Title: Sus scrofa MORF4L1 – Mortality factor 4 like 1

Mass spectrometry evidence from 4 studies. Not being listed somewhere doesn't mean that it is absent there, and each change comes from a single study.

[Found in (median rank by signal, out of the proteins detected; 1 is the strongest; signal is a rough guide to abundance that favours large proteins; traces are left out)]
- pituitary gland  no. 2000 of 6400 (1 study)
- granulosa cells  no. 2100 of 4300 (1 study)
- lung  no. 3900 of 6100 (1 study)
- pancreatic ductal organoids  no. 5000 of 8300 (1 study)